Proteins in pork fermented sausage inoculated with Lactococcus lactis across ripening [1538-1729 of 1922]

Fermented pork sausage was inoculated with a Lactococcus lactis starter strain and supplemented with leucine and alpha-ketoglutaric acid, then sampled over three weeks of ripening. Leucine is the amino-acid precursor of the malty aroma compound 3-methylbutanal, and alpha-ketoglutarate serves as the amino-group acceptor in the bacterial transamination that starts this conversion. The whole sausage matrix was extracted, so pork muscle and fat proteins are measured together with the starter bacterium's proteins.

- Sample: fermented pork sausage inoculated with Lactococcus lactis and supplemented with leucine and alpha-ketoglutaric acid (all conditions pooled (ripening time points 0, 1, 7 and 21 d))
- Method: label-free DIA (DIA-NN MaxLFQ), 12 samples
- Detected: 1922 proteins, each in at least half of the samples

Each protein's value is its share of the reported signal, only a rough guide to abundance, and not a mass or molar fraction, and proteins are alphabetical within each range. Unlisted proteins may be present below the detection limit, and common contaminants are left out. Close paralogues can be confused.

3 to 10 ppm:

| Gene | Protein id | Protein | Matched species |
| --- | --- | --- | --- |
| AARS1 | F1S431 | Alanine--tRNA ligase | Sus scrofa |
| ABCF1 | Q767L0 | ATP-binding cassette sub-family F member 1 | Sus scrofa |
| ACE | F1RRW5 | Angiotensin-converting enzyme | Sus scrofa |
| ACSL3 | A0A287B8R8 | long-chain-fatty-acid--CoA ligase | Sus scrofa |
| ADPRHL1 | A0A8W4FD57 | Inactive ADP-ribosyltransferase ARH2 | Sus scrofa |
| AFG3L2 | A0A8W4F7C8 | AFG3 like matrix AAA peptidase subunit 2 | Sus scrofa |
| ALMS1 | A0A286ZKT4 | ALMS1 centrosome and basal body associated protein | Sus scrofa |
| AMHIJAGA_00300 | A0A2X0PAR7 | YtxH domain-containing protein | Lactococcus lactis |
| ANK3 | A0A287BG84 | Ankyrin-3 | Sus scrofa |
| ANPEP | P15145 | Aminopeptidase N | Sus scrofa |
| AP1B1 | A0A286ZWT0 | AP complex subunit beta | Sus scrofa |
| API5 | A0A4X1SI91 | Apoptosis inhibitor 5 | Sus scrofa |
| APOOL | A0A5G2QZI2 | MICOS complex subunit | Sus scrofa |
| APOR | Q03472 | Apolipoprotein R | Sus scrofa |
| APPL1 | B5LX40 | DCC-interacting protein 13-alpha | Sus scrofa |
| ART3 | A0A5K1UHA8 | NAD(P)(+)--arginine ADP-ribosyltransferase | Sus scrofa |
| ART5 | A0A8W4FGH9 | ADP-ribosyltransferase 5 | Sus scrofa |
| ATP2B2 | A0A286ZSF2 | Calcium-transporting ATPase | Sus scrofa |
| BAG2 | A0A287AV76 | BAG family molecular chaperone regulator 2 | Sus scrofa |
| BORCS6 | I3L825 | BLOC-1-related complex subunit 6 | Sus scrofa |
| C4BPA | A0A287A3T0 | Sushi domain-containing protein | Sus scrofa |
| C5 | A0A286ZKB4 | Complement C5 | Sus scrofa |
| CAPG | A0A287B8B6 | Macrophage-capping protein | Sus scrofa |
| CCDC124 | F1S924 | Coiled-coil domain containing 124 | Sus scrofa |
| CCS | Q6PWT7 | Copper chaperone for superoxide dismutase | Sus scrofa |
| chiD | A0A2A9HTE2 | chitinase | Lactococcus lactis |
| CHID1 | A0A5G2QPB0 | Chitinase domain-containing protein 1 | Sus scrofa |
| CIRBP | A0A286ZNG8 | Cold-inducible RNA-binding protein | Sus scrofa |
| CKAP5 | A0A287A4R9 | Cytoskeleton-associated protein 5 | Sus scrofa |
| CLIC4 | A0A287ADH9 | Chloride intracellular channel protein | Sus scrofa |
| CNBP | A0A8D0UBE2 | CCHC-type zinc finger nucleic acid binding protein | Sus scrofa |
| COL5A1 | F1S021 | Collagen type V alpha 1 chain | Sus scrofa |
| COMMD3 | A0A4X1TSS3 | COMM domain containing 3 | Sus scrofa |
| CORO6 | A0A5G2QHR4 | Coronin | Sus scrofa |
| CRABP2 | A0A8D0VT29 | Cellular retinoic acid binding protein 2 | Sus scrofa |
| CRYL1 | Q8SQ26 | Lambda-crystallin homolog | Sus scrofa |
| CSE1L | I3L918 | Exportin-2 | Sus scrofa |
| CST3 | Q0Z8R0 | Cystatin C | Sus scrofa |
| CTNNA1 | A0A287AJ96 | Catenin alpha-1 | Sus scrofa |
| DDX1 | A0A8W4FDP4 | ATP-dependent RNA helicase | Sus scrofa |
| DDX6 | A0A287A5V9 | RNA helicase | Sus scrofa |
| DEPTOR | A0A480DP04 | DEP domain-containing mTOR-interacting protein | Sus scrofa |
| DHRS4 | Q8WNV7 | Dehydrogenase/reductase SDR family member 4 | Sus scrofa |
| DNAJA4 | F6PUU1 | DnaJ heat shock protein family (Hsp40) member A4 | Sus scrofa |
| DNAJB5 | A0A287ALZ7 | DnaJ heat shock protein family (Hsp40) member B5 | Sus scrofa |
| DNASE1L1 | Q2QDF0 | Deoxyribonuclease-1-like 1 | Sus scrofa |
| DSG4 | I3L5R5 | Desmoglein 4 | Sus scrofa |
| EIF2S3 | P20461 | Eukaryotic translation initiation factor 2 subunit 3 | Sus scrofa |
| ELAVL1 | A0A287AFC3 | ELAV-like protein | Sus scrofa |
| EMD | A0A0U2ETD0 | Emerin | Sus scrofa |
| ERAP1 | K7GLU6 | Aminopeptidase | Sus scrofa |
| ERLIN2 | A0A287BRP6 | Erlin | Sus scrofa |
| ETF1 | F2Z505 | Eukaryotic peptide chain release factor subunit 1 | Sus scrofa |
| F12 | O97507 | Coagulation factor XII | Sus scrofa |
| F9 | P16293 | Coagulation factor IX | Sus scrofa |
| FAM98B | A0A4X1UND6 | Family with sequence similarity 98 member B | Sus scrofa |
| FBXO6 | A0A287A070 | F-box protein 6 | Sus scrofa |
| FUBP1 | A0A286ZPN8 | Far upstream element-binding protein 1 | Sus scrofa |
| GALNS | Q8WNQ7 | N-acetylgalactosamine-6-sulfatase | Sus scrofa |
| GLA | A0A287B636 | Alpha-galactosidase | Sus scrofa |
| GNAS | P29797 | Guanine nucleotide-binding protein G(s) subunit alpha | Sus scrofa |
| GNB2 | F2Z4Z8 | G protein subunit beta 2 | Sus scrofa |
| groL | A0A089XGB5 | Chaperonin GroEL | Lactococcus lactis |
| H6PD | A0A286ZYN1 | GDH/6PGL endoplasmic bifunctional protein | Sus scrofa |
| HACL1 | A0A287ALJ5 | 2-hydroxyacyl-CoA lyase 1 | Sus scrofa |
| HIBCH | A0A286ZQD0 | 3-hydroxyisobutyryl-CoA hydrolase | Sus scrofa |
| HSD17B10 | A0A5G2QSR2 | 3-hydroxyacyl-CoA dehydrogenase type-2 | Sus scrofa |
| HSD17B4 | A0A287AMG9 | Peroxisomal multifunctional enzyme type 2 | Sus scrofa |
| HSPBP1 | A0A287BJM3 | Hsp70-binding protein 1 | Sus scrofa |
| ITGA1 | A0A5G2R836 | Integrin alpha-1 | Sus scrofa |
| KPNA4 | A0A8W4FHG3 | Importin subunit alpha | Sus scrofa |
| LCMT1 | F1RFE3 | Leucine carboxyl methyltransferase 1 | Sus scrofa |
| LMAN2L | A0A287BP10 | Lectin, mannose binding 2 like | Sus scrofa |
| LNPK | F1RZH8 | Endoplasmic reticulum junction formation protein lunapark | Sus scrofa |
| LOC100523123 | A0A286ZKZ0 | IF rod domain-containing protein | Sus scrofa |
| LOC100737483 | A0A287B4K5 | IF rod domain-containing protein | Sus scrofa |
| LPP | A0A5G2QJ66 | LIM domain containing preferred translocation partner in lipoma | Sus scrofa |
| LSP1 | A0A287A0K0 | Lymphocyte specific protein 1 | Sus scrofa |
| LTBP2 | A0A287BDJ6 | Latent-transforming growth factor beta-binding protein 2 | Sus scrofa |
| MAP1B | A0A286ZJQ4 | Microtubule associated protein 1B | Sus scrofa |
| MAPRE3 | A0A287BQJ3 | Microtubule-associated protein RP/EB family member 3 | Sus scrofa |
| MYO18A | F1RN91 | Myosin XVIIIA | Sus scrofa |
| MYO1C | A0A286ZL61 | Unconventional myosin-Ic | Sus scrofa |
| NAE1 | A0A287AZJ9 | NEDD8-activating enzyme E1 regulatory subunit | Sus scrofa |
| NDUFA6 | F1SJP6 | NADH dehydrogenase [ubiquinone] 1 alpha subcomplex subunit 6 | Sus scrofa |
| NPG1/NPG2/NPG3/… | P32194 | Protegrin-1 | Sus scrofa |
| NUCB2 | F1S9A4 | EF-hand domain-containing protein | Sus scrofa |
| NUP214 | A0A286ZRF2 | Nuclear pore complex protein Nup214 | Sus scrofa |
| OARD1 | A0A4X1SLZ7 | O-acyl-ADP-ribose deacylase 1 | Sus scrofa |
| OLFML3 | H6UWK6 | Olfactomedin like 3 | Sus scrofa |
| OPA1 | A0A286ZLB3 | Dynamin-like GTPase OPA1, mitochondrial | Sus scrofa |
| PABPC4 | A0A287BQ02 | Polyadenylate-binding protein | Sus scrofa |
| PAFAH1B3 | F1RGI2 | Platelet-activating factor acetylhydrolase IB subunit alpha1 | Sus scrofa |
| PAK1 | A0A5G2QRJ6 | non-specific serine/threonine protein kinase | Sus scrofa |
| PAK2 | A0A5G2R246 | non-specific serine/threonine protein kinase | Sus scrofa |
| PC | A0A8W4F6F0 | Pyruvate carboxylase | Sus scrofa |
| PDE6D | A0A480V9G7 | Retinal rod rhodopsin-sensitive cGMP 3',5'-cyclic phosphodiesterase subunit delta | Sus scrofa |
| pdhB | A0A2A9I9U5 | Alpha-ketoacid dehydrogenase subunit beta | Lactococcus lactis |
| PDP1 | A0A287A5F9 | [Pyruvate dehydrogenase [acetyl-transferring]]-phosphatase 1, mitochondrial | Sus scrofa |
| pepT | A0A2A9IK70 | Peptidase T | Lactococcus lactis |
| pgi | A0A2A9HLM7 | Glucose-6-phosphate isomerase | Lactococcus lactis |
| PIN1 | I3LLH5 | Peptidyl-prolyl cis-trans isomerase | Sus scrofa |
| PKP1 | I3LGN8 | Plakophilin-1 | Sus scrofa |
| PLAA | A0A4X1W6V1 | Phospholipase A2 activating protein | Sus scrofa |
| PLCD4 | Q8SPR7 | 1-phosphatidylinositol 4,5-bisphosphate phosphodiesterase delta-4 | Sus scrofa |
| PMM2 | A0A5G2QI20 | Phosphomannomutase | Sus scrofa |
| PNP | A0A287A2Y1 | Purine nucleoside phosphorylase | Sus scrofa |
| PPP1R12B | A0A5G2RJ01 | Protein phosphatase 1 regulatory subunit | Sus scrofa |
| PPP1R14B | Q8MIK9 | Protein phosphatase 1 regulatory subunit 14B | Sus scrofa |
| PREB | F1SED4 | Prolactin regulatory element-binding protein | Sus scrofa |
| PRMT1 | A0A286ZN59 | type I protein arginine methyltransferase | Sus scrofa |
| PRNP | P49927 | Major prion protein | Sus scrofa |
| PRX | A0A287AUV6 | Periaxin | Sus scrofa |
| PSMD14 | F1RPQ3 | 26S proteasome non-ATPase regulatory subunit 14 | Sus scrofa |
| PTGR3 | A0A287A6F5 | 15-oxoprostaglandin 13-reductase | Sus scrofa |
| PTPA | A0A287BT03 | Serine/threonine-protein phosphatase 2A activator | Sus scrofa |
| PTPRG | A0A287BL66 | Receptor-type tyrosine-protein phosphatase gamma | Sus scrofa |
| PURB | A0A287A4H2 | Purine rich element binding protein B | Sus scrofa |
| RAB3A | Q06AU3 | Ras-related protein Rab-3A | Sus scrofa |
| RAB5B | A0A286ZS27 | RAB5B, member RAS oncogene family | Sus scrofa |
| RABEP1 | A0A287A3T3 | Rab GTPase-binding effector protein 1 | Sus scrofa |
| RPL24 | A0A4X1SG83 | Large ribosomal subunit protein eL24 | Sus scrofa |
| RPL30 | A0A4X1TXJ8 | Large ribosomal subunit protein eL30 | Sus scrofa |
| RPL8 | F2Z567 | Large ribosomal subunit protein uL2 | Sus scrofa |
| RPS10 | A0A5G2QEC7 | Small ribosomal subunit protein eS10 | Sus scrofa |
| RPS11 | F2Z4Y8 | Small ribosomal subunit protein uS17 | Sus scrofa |
| RPS17 | Q6QAP7 | Small ribosomal subunit protein eS17 | Sus scrofa |
| RPS4X | A0A287B771 | 40S ribosomal protein S4 | Sus scrofa |
| RPS6KA3 | A0A287A3K5 | Ribosomal protein S6 kinase | Sus scrofa |
| RPS7 | A0A287A9Y6 | 40S ribosomal protein S7 | Sus scrofa |
| SCOC | A0A5G2QJR4 | Short coiled-coil protein | Sus scrofa |
| SEC16A | A0A286ZJC7 | Protein transport protein sec16 | Sus scrofa |
| SEMA7A | A0A287AG96 | Semaphorin 7A (JohnMiltonHagen blood group) | Sus scrofa |
| SEPTIN2 | A0A287A8W9 | Septin-2 | Sus scrofa |
| SERPINA7 | Q9TT35 | Thyroxine-binding globulin | Sus scrofa |
| SERPINF2 | A0A287AJI4 | Serpin family F member 2 | Sus scrofa |
| SF3B2 | A0A287BLY0 | Splicing factor 3b subunit 2 | Sus scrofa |
| SLC16A1 | A0A4X1T6L4 | Monocarboxylate transporter 1 | Sus scrofa |
| SLC44A2 | F1S584 | Choline transporter-like protein 2 | Sus scrofa |
| SLC7A8 | I3LQW3 | Large neutral amino acids transporter small subunit 2 | Sus scrofa |
| SMPX | Q0MUU2 | Small muscular protein | Sus scrofa |
| SMTN | A0A5G2QQ45 | Smoothelin | Sus scrofa |
| SND1 | A0A4X1W1R6 | Staphylococcal nuclease domain-containing protein | Sus scrofa |
| SNRPN | A0A4X1USC1 | Small nuclear ribonucleoprotein-associated protein | Sus scrofa |
| SNX6 | A0A287AGT7 | Sorting nexin | Sus scrofa |
| SPAG9 | A0A286ZRZ7 | C-Jun-amino-terminal kinase-interacting protein 4 | Sus scrofa |
| SPRYD4 | I3L9T3 | SPRY domain-containing protein 4 | Sus scrofa |
| SRPRB | A0A5G2QD86 | Signal recognition particle receptor subunit beta | Sus scrofa |
| STAMBP | A0A480ENI7 | STAM-binding protein | Sus scrofa |
| STT3A | A0A286ZVL5 | Dolichyl-diphosphooligosaccharide--protein glycosyltransferase subunit STT3A | Sus scrofa |
| STX4 | A0A4X1TJZ6 | Syntaxin-4 | Sus scrofa |
| SYNGR2 | A0A287ACY5 | Synaptogyrin | Sus scrofa |
| SZRD1 | A0A287AWQ5 | SUZ RNA-binding domain-containing | Sus scrofa |
| TCEA1 | A0A287A2F9 | Transcription elongation factor | Sus scrofa |
| tig | A0A269YQW7 | Trigger factor | Lactococcus lactis |
| TMED7 | A0A286ZPD7 | Transmembrane emp24 domain-containing protein 7 | Sus scrofa |
| TMX1 | A0A286ZVL1 | Thioredoxin-related transmembrane protein 1 | Sus scrofa |
| TRIM55 | F1RTY9 | RING-type E3 ubiquitin transferase | Sus scrofa |
| TTR | P50390 | Transthyretin | Sus scrofa |
| UBE2G1 | A0A5G2Q9F8 | Ubiquitin-conjugating enzyme E2 G1 | Sus scrofa |
| UBE2L3 | A0A5G2QUT6 | E2 ubiquitin-conjugating enzyme | Sus scrofa |
| UCHL1 | Q6SEG5 | Ubiquitin carboxyl-terminal hydrolase isozyme L1 | Sus scrofa |
| UROS | A0A286ZT98 | Uroporphyrinogen-III synthase | Sus scrofa |
| WDR44 | A0A287A081 | WD repeat-containing protein 44 | Sus scrofa |

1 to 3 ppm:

| Gene | Accession | Description |
| --- | --- | --- |
| A0A5G2QNQ5 | A0A5G2QNQ5 | Nesprin-1 |
| A0A5G2R965 | A0A5G2R965 | Uncharacterized protein |
| AK3 | A0A4X1W814 | GTP:AMP phosphotransferase AK3, mitochondrial |
| ARMCX3 | A0A287BGW5 | Armadillo repeat-containing X-linked protein 3 |
| CUL2 | A0A5G2R828 | Cullin-2 |
| CYB5B | A0A4X1SFP8 | Cytochrome b5 |
| DARS1 | A0A4X1SYV7 | Aspartate--tRNA ligase, cytoplasmic |
| DYNC1LI1 | A0A287AIW3 | Dynein light intermediate chain |
| FCGRT | A0A287B0Z5 | IgG receptor FcRn large subunit p51 |
| HMOX2 | A0A4X1VSV5 | Heme oxygenase 1 |
| KARS1 | A0A287A3Q5 | Lysine--tRNA ligase |
| LAMTOR2 | F2Z518 | Ragulator complex protein LAMTOR2 |
| NUDCD1 | F1S1G5 | NudC domain-containing protein 1 |
| NUDCD2 | A0A8D1TE97 | NudC domain-containing protein 2 |
| OTUB1 | C5H0C6 | Ubiquitin thioesterase |
| PGM2L1 | A0A4X1URL4 | Phosphoglucomutase 2 like 1 |
| PHLDB1 | A0A5G2RAE0 | Pleckstrin homology-like domain family B member 1 |
| PSMC4 | A0A4X1SRU3 | 26S proteasome regulatory subunit 6B |
| PSMD12 | A0A4X1SWC8 | 26S proteasome non-ATPase regulatory subunit 12 |
| RAP2A | Q06AU2 | Ras-related protein Rap-2a |
| SCPEP1 | A0A286ZPM8 | Carboxypeptidase |
| SDHC | D0VWV4 | Succinate dehydrogenase cytochrome b560 subunit, mitochondrial |
| SEC62 | I3LND2 | Translocation protein SEC62 |
| SNRPD2 | A0A287BQU7 | Small nuclear ribonucleoprotein Sm D2 |
| SPECC1L | A0A4X1V321 | Cytospin-A |
| SULT1A3 | I3LLX8 | Sulfotransferase |
| TMED5 | A0A4X1TZZ3 | Transmembrane p24 trafficking protein 5 |
| VPS4A | A0A5G2RG39 | vesicle-fusing ATPase |